# Ap3s1 Adaptor related protein complex 3 subunit sigma 1 in Rattus norvegicus [G3V9Y9]

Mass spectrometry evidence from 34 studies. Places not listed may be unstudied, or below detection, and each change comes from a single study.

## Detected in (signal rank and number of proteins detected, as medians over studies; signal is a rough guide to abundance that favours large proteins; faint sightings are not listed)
* NR8383 cells: no. 1100 of 6000 (1 study)
* cerebellum molecular layer: no. 1100 of 5100 (1 study)
* cerebral cortex: no. 960 of 3900 (1 study)
* cerebellar white matter: no. 1200 of 4900 (1 study)
* INS-1E cells: no. 1700 of 10000 (1 study)
* submandibular gland: no. 1200 of 4700 (1 study)
* brain: no. 1600 of 6100 (2 studies, 1400 to 1800)
* spinal cord: no. 1900 of 6700 (2 studies, 1200 to 2600)
* frontal cortex: no. 1900 of 5800 (2 studies, 610 to 3100)
* blood: no. 930 of 1400 (1 study)
* hippocampus: no. 1900 of 5600 (5 studies, 820 to 3800)
* thymus: no. 2200 of 3800 (1 study)
* bone marrow mesenchymal stromal cells: no. 3200 of 7300 (1 study)
* lung: no. 3300 of 7600 (2 studies, 2800 to 3700)
* cultured neuronal cells: no. 3000 of 6300 (1 study)
* PC12 cells: no. 2400 of 3900 (1 study)
* neocortex: no. 2300 of 3300 (1 study)
* glomerulus: no. 3200 of 6200 (1 study)
* testis: no. 3100 of 5600 (1 study)
* cortical neurons: no. 2800 of 4700 (1 study)
* medial amygdala: no. 2900 of 4500 (1 study)
* neurointermediate lobe of pituitary: no. 3600 of 7000 (1 study)
* trigeminal ganglion: no. 3100 of 4800 (1 study)
* kidney tubules: no. 3900 of 5900 (1 study)
* kidney: no. 4700 of 7600 (2 studies, 4000 to 5300)

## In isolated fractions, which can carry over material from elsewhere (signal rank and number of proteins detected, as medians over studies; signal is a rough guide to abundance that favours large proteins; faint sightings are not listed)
* brain, synaptic vesicles: no. 300 of 3200 (1 study)
* INS-1E cells, cytoplasm: no. 1200 of 6800 (1 study)
* INS-1E cells, membranes: no. 2300 of 9300 (1 study)

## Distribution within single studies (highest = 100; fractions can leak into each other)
* fractions of INS-1E cells: cytoplasm 100, whole 53, membranes 34, nucleus 14

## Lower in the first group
* membrane-enriched fraction of rat L6 myoblast cell line differentiated into myotubes; 3 days of differentiation vs undifferentiated myoblasts: 1.3-fold (n=3)
* membrane-enriched fraction of rat L6 myoblast cell line differentiated into myotubes; 7-day myotubes vs undifferentiated myoblasts: 1.4-fold (n=3)

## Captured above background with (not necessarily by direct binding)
* anti-AKAP2 immunoprecipitations from primary rat cardiac fibroblasts; AKAP2 immunoprecipitation vs control IgG: 3.4-fold (n=3)

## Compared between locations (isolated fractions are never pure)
* Rattus norvegicus brain; synaptic vesicle fraction vs synaptosome fraction: 2.5-fold higher (n=3)
* Rattus norvegicus INS-1E cells; membrane fraction vs total lysate: 1.9-fold lower (n=3)
* Rattus norvegicus INS-1E cells; nucleus vs total lysate: 3.8-fold lower (n=3)